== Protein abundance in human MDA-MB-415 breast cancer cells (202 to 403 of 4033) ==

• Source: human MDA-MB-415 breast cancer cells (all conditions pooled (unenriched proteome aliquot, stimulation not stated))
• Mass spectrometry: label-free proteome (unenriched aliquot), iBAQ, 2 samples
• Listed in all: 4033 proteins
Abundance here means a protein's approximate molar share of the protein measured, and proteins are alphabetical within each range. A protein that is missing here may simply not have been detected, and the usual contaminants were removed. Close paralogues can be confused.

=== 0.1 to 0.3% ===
PRA1 family protein 3 (ARL6IP5) [O75915]; BolA-like protein 2 (BOLA2) [Q9H3K6]; F-actin-capping protein subunit alpha-1 (CAPZA1) [P52907]; NADH-cytochrome b5 reductase 3 (CYB5R3) [P00387]; Elongation factor 1-delta (EEF1D) [P29692]; Enhancer of rudimentary homolog (ERH) [P84090]; Ubiquitin-like FUBI-ribosomal protein eS30 fusion protein (FAU) [P62861]; Histone H4 (H4C1) [P62805]; Heterogeneous nuclear ribonucleoprotein A0 (HNRNPA0) [Q13151]; Isocitrate dehydrogenase [NADP], mitochondrial (IDH2) [P48735]; U6 snRNA-associated Sm-like protein LSm3 (LSM3) [P62310]; Nucleolin (NCL) [P19338]; Platelet-activating factor acetylhydrolase IB subunit alpha2 (PAFAH1B2) [P68402]; Proteasome subunit alpha type-1 (PSMA1) [P25786]; Proteasome subunit alpha type-7 (PSMA7) [O14818]; Proteasome subunit beta type-1 (PSMB1) [P20618]; Large ribosomal subunit protein uL24 (RPL26/RPL26L1) [P61254]; Large ribosomal subunit protein uL15 (RPL27A) [P46776]; Small ribosomal subunit protein uS10 (RPS20) [P60866]; Small nuclear ribonucleoprotein F (SNRPF) [P62306]; Translocon-associated protein subunit delta (SSR4) [P51571]; Stress-induced-phosphoprotein 1 (STIP1) [P31948]; Tubulin-specific chaperone A (TBCA) [O75347]; Thioredoxin domain-containing protein 5 (TXNDC5) [Q8NBS9]; X-ray repair cross-complementing protein 6 (XRCC6) [P12956].

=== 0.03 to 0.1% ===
Medium-chain specific acyl-CoA dehydrogenase, mitochondrial (ACADM) [P11310]; Acetyl-CoA acetyltransferase, mitochondrial (ACAT1) [P24752]; ATP-citrate synthase (ACLY) [P53396]; Acyl-coenzyme A thioesterase 13 (ACOT13) [Q9NPJ3]; Cytosolic acyl coenzyme A thioester hydrolase (ACOT7) [O00154]; Anterior gradient protein 3 (AGR3) [Q8TD06]; Apoptosis-inducing factor 1, mitochondrial (AIFM1) [O95831]; Aldo-keto reductase family 1 member A1 (AKR1A1) [P14550]; Aldo-keto reductase family 1 member C1 (AKR1C1) [Q04828]; Aldo-keto reductase family 1 member C2 (AKR1C2) [P52895]; Alpha-aminoadipic semialdehyde dehydrogenase (ALDH7A1) [P49419]; Acidic leucine-rich nuclear phosphoprotein 32 family member A (ANP32A) [P39687]; Adenine phosphoribosyltransferase (APRT) [P07741]; ADP-ribosylation factor 4 (ARF4) [P18085]; ADP-ribosylation factor-like protein 1 (ARL1) [P40616]; Bifunctional purine biosynthesis protein ATIC (ATIC) [P31939]; Sodium/potassium-transporting ATPase subunit alpha-1 (ATP1A1) [P05023]; Barrier-to-autointegration factor (BANF1) [O75531]; Biliverdin reductase A (BLVRA) [P53004]; Complement component 1 Q subcomponent-binding protein, mitochondrial (C1QBP) [Q07021]; Carbonic anhydrase 2 (CA2) [P00918]; Calcyclin-binding protein (CACYBP) [Q9HB71]; Cullin-associated NEDD8-dissociated protein 1 (CAND1) [Q86VP6].
Calpain small subunit 1 (CAPNS1) [P04632]; Calcium-regulated heat-stable protein 1 (CARHSP1) [Q9Y2V2]; Carbonyl reductase [NADPH] 1 (CBR1) [P16152]; T-complex protein 1 subunit beta (CCT2) [P78371]; T-complex protein 1 subunit epsilon (CCT5) [P48643]; T-complex protein 1 subunit zeta (CCT6A) [P40227]; T-complex protein 1 subunit eta (CCT7) [Q99832]; CD44 antigen (CD44) [P16070]; CDGSH iron-sulfur domain-containing protein 1 (CISD1) [Q9NZ45]; Creatine kinase U-type, mitochondrial (CKMT1A) [P12532]; UMP-CMP kinase (CMPK1) [P30085]; Catechol O-methyltransferase (COMT) [P21964]; Coatomer subunit zeta-1 (COPZ1) [P61923]; Src substrate cortactin (CTTN) [Q14247]; Acyl-CoA-binding protein (DBI) [P07108]; Dolichyl-diphosphooligosaccharide--protein glycosyltransferase 48 kDa subunit (DDOST) [P39656]; Probable ATP-dependent RNA helicase DDX17 (DDX17) [Q92841]; ATP-dependent RNA helicase DDX3X (DDX3X/DDX3Y) [O00571]; Dihydrolipoyl dehydrogenase, mitochondrial (DLD) [P09622]; Delta(3,5)-Delta(2,4)-dienoyl-CoA isomerase, mitochondrial (ECH1) [Q13011]; Elongation factor 1-beta (EEF1B2) [P24534]; EH domain-containing protein 1 (EHD1) [Q9H4M9]; Eukaryotic translation initiation factor 3 subunit F (EIF3F) [O00303].
Eukaryotic translation initiation factor 3 subunit M (EIF3M) [Q7L2H7]; Eukaryotic translation initiation factor 4H (EIF4H) [Q15056]; Endoplasmic reticulum-Golgi intermediate compartment protein 1 (ERGIC1) [Q969X5]; Endoplasmic reticulum resident protein 29 (ERP29) [P30040]; Electron transfer flavoprotein subunit alpha, mitochondrial (ETFA) [P13804]; Electron transfer flavoprotein subunit beta (ETFB) [P38117]; Fatty acid synthase (FASN) [P49327]; Fructose-1,6-bisphosphatase 1 (FBP1) [P09467]; Peptidyl-prolyl cis-trans isomerase FKBP3 (FKBP3) [Q00688]; Peptidyl-prolyl cis-trans isomerase FKBP4 (FKBP4) [Q02790]; Filamin-A (FLNA) [P21333]; Filamin-B (FLNB) [O75369]; Ras GTPase-activating protein-binding protein 1 (G3BP1) [Q13283]; Glutaredoxin-3 (GLRX3) [O76003]; Aspartate aminotransferase, cytoplasmic (GOT1) [P17174]; Glutathione S-transferase kappa 1 (GSTK1) [Q9Y2Q3]; Glutathione S-transferase Mu 2 (GSTM2) [P28161]; Trifunctional enzyme subunit alpha, mitochondrial (HADHA) [P40939]; 3-hydroxyisobutyrate dehydrogenase, mitochondrial (HIBADH) [P31937]; Adenosine 5'-monophosphoramidase HINT1 (HINT1) [P49773]; Hexokinase-1 (HK1) [P19367]; High mobility group protein B2 (HMGB2) [P26583]; Heterogeneous nuclear ribonucleoprotein F (HNRNPF) [P52597].
Heterogeneous nuclear ribonucleoprotein K (HNRNPK) [P61978]; Heterogeneous nuclear ribonucleoprotein L (HNRNPL) [P14866]; Hypoxanthine-guanine phosphoribosyltransferase (HPRT1) [P00492]; Putative heat shock protein HSP 90-beta 2 (HSP90AB2P) [Q58FF8]; Hypoxia up-regulated protein 1 (HYOU1) [Q9Y4L1]; Isoleucine--tRNA ligase, cytoplasmic (IARS1) [P41252]; Isocitrate dehydrogenase [NADP] cytoplasmic (IDH1) [O75874]; Ras GTPase-activating-like protein IQGAP1 (IQGAP1) [P46940]; Importin subunit beta-1 (KPNB1) [Q14974]; Cytosol aminopeptidase (LAP3) [P28838]; Vesicular integral-membrane protein VIP36 (LMAN2) [Q12907]; U6 snRNA-associated Sm-like protein LSm2 (LSM2) [Q9Y333]; Malate dehydrogenase, cytoplasmic (MDH1) [P40925]; NADP-dependent malic enzyme (ME1) [P48163]; Myeloid-derived growth factor (MYDGF) [Q969H8]; Nucleosome assembly protein 1-like 1 (NAP1L1) [P55209]; Asparagine--tRNA ligase, cytoplasmic (NARS1) [O43776]; Non-POU domain-containing octamer-binding protein (NONO) [Q15233]; ADP-sugar pyrophosphatase (NUDT5) [Q9UKK9]; Nuclear transport factor 2 (NUTF2) [P61970]; Polyadenylate-binding protein 1 (PABPC1/PABPC3) [P11940]; Platelet-activating factor acetylhydrolase IB subunit alpha1 (PAFAH1B3) [Q15102]; Bifunctional phosphoribosylaminoimidazole carboxylase/phosphoribosylaminoimidazole succinocarboxamide synthetase (PAICS) [P22234].
Parkinson disease protein 7 (PARK7) [Q99497]; Pterin-4-alpha-carbinolamine dehydratase (PCBD1) [P61457]; Poly(rC)-binding protein 1 (PCBP1) [Q15365]; Poly(rC)-binding protein 2 (PCBP2) [Q15366]; Protein-L-isoaspartate(D-aspartate) O-methyltransferase (PCMT1) [P22061]; Programmed cell death protein 5 (PDCD5) [O14737]; Pyruvate dehydrogenase E1 component subunit beta, mitochondrial (PDHB) [P11177]; Protein disulfide-isomerase A4 (PDIA4) [P13667]; Prefoldin subunit 6 (PFDN6) [O15212]; Profilin-2 (PFN2) [P35080]; Membrane-associated progesterone receptor component 1 (PGRMC1) [O00264]; Prohibitin 1 (PHB1) [P35232]; Prohibitin-2 (PHB2) [Q99623]; Plastin-3 (PLS3) [P13797]; Inorganic pyrophosphatase 2, mitochondrial (PPA2) [Q9H2U2]; Serine/threonine-protein phosphatase PP1-alpha catalytic subunit (PPP1CA) [P62136]; Serine/threonine-protein phosphatase 2A 65 kDa regulatory subunit A alpha isoform (PPP2R1A) [P30153]; Palmitoyl-protein thioesterase 1 (PPT1) [P50897]; Peroxiredoxin-2 (PRDX2) [P32119]; Peroxiredoxin-4 (PRDX4) [Q13162]; Glucosidase 2 subunit beta (PRKCSH) [P14314]; Ribose-phosphate pyrophosphokinase 2 (PRPS2) [P11908]; Proteasome subunit alpha type-4 (PSMA4) [P25789].
Proteasome subunit alpha type-6 (PSMA6) [P60900]; Proteasome subunit beta type-4 (PSMB4) [P28070]; 26S proteasome non-ATPase regulatory subunit 11 (PSMD11) [O00231]; Proteasome activator complex subunit 2 (PSME2) [Q9UL46]; Apoptosis-associated speck-like protein containing a CARD (PYCARD) [Q9ULZ3]; Ras-related protein Rab-1B (RAB1B) [Q9H0U4]; Ras-related protein Rab-2A (RAB2A) [P61019]; Ras-related protein Rab-5C (RAB5C) [P51148]; Ras-related protein Rab-7a (RAB7A) [P51149]; Ras-related C3 botulinum toxin substrate 1 (RAC1) [P63000]; Ras-related protein Ral-A (RALA) [P11233]; Histone-binding protein RBBP7 (RBBP7) [Q16576]; Large ribosomal subunit protein uL11 (RPL12) [P30050]; Large ribosomal subunit protein eL13 (RPL13) [P26373]; Large ribosomal subunit protein uL13 (RPL13A) [P40429]; Large ribosomal subunit protein eL19 (RPL19) [P84098]; Large ribosomal subunit protein uL14 (RPL23) [P62829]; Large ribosomal subunit protein uL23 (RPL23A) [P62750]; Large ribosomal subunit protein eL24 (RPL24) [P83731]; Large ribosomal subunit protein eL28 (RPL28) [P46779]; Large ribosomal subunit protein uL3 (RPL3) [P39023]; Large ribosomal subunit protein uL29 (RPL35) [P42766]; Large ribosomal subunit protein eL33 (RPL35A) [P18077].
Large ribosomal subunit protein eL36 (RPL36) [Q9Y3U8]; Large ribosomal subunit protein eL38 (RPL38) [P63173]; Large ribosomal subunit protein uL18 (RPL5) [P46777]; Dolichyl-diphosphooligosaccharide--protein glycosyltransferase subunit 2 (RPN2) [P04844]; Small ribosomal subunit protein eS19 (RPS19) [P39019]; Small ribosomal subunit protein uS5 (RPS2) [P15880]; Small ribosomal subunit protein eS21 (RPS21) [P63220]; Small ribosomal subunit protein eS26 (RPS26/RPS26P11) [P62854]; Small ribosomal subunit protein eS1 (RPS3A) [P61247]; RNA-splicing ligase RtcB homolog (RTCB) [Q9Y3I0]; Protein S100-A13 (S100A13) [Q99584]; Protein S100-A14 (S100A14) [Q9HCY8]; Protein S100-A4 (S100A4) [P26447]; Scinderin (SCIN) [Q9Y6U3]; Vesicle-trafficking protein SEC22b (SEC22B) [O75396]; Serine hydroxymethyltransferase, mitochondrial (SHMT2) [P34897]; SLC35A4 upstream open reading frame protein (SLC35A4) [L0R6Q1]; Small nuclear ribonucleoprotein-associated proteins B and B' (SNRPB/SNRPN) [P14678]; Serine/arginine-rich splicing factor 3 (SRSF3) [P84103]; Serine/arginine-rich splicing factor 7 (SRSF7) [Q16629]; Single-stranded DNA-binding protein, mitochondrial (SSBP1) [Q04837]; Small ubiquitin-related modifier 2 (SUMO2) [P61956]; Transaldolase (TALDO1) [P37837].
T-complex protein 1 subunit alpha (TCP1) [P17987]; Bax inhibitor 1 (TMBIM6) [F8VR05]; Transmembrane emp24 domain-containing protein 10 (TMED10) [P49755]; Tumor protein D52 (TPD52) [P55327]; Heat shock protein 75 kDa, mitochondrial (TRAP1) [Q12931]; Tubulin beta-3 chain (TUBB3) [Q13509]; Splicing factor U2AF 65 kDa subunit (U2AF2) [P26368]; Ubiquitin-60S ribosomal protein L40 (UBB) [B4DV12]; UDP-glucose 6-dehydrogenase (UGDH) [O60701]; Cytochrome b-c1 complex subunit 1, mitochondrial (UQCRC1) [P31930]; Synaptic vesicle membrane protein VAT-1 homolog (VAT1) [Q99536]; Vimentin (VIM) [P08670]; Vacuolar protein sorting-associated protein 29 (VPS29) [Q9UBQ0]; Tryptophan--tRNA ligase, cytoplasmic (WARS1) [P23381]; X-ray repair cross-complementing protein 5 (XRCC5) [P13010]; 14-3-3 protein beta/alpha (YWHAB) [P31946].